Yersinia pestis glgP, Alpha-1,4 glucan phosphorylase

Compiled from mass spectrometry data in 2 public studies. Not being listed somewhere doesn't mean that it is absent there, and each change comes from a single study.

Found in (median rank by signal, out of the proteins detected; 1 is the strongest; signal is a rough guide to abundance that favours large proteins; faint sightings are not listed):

- cultured cells — #120 of 1600 (1 study)
- flea proventriculus (Yersinia pestis with Xenopsylla cheopis) — #310 of 1300 (1 study)

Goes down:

- Yersinia pestis KIM10+ grown in LB broth at 21 °C to mid-exponential phase; hdfR deletion vs wild type, grown at 21 °C: 2.1x (n=5)
- Yersinia pestis KIM10+ grown in LB broth at 37 °C to mid-exponential phase; hdfR deletion vs wild type, grown at 37 °C: 2.1x (n=5)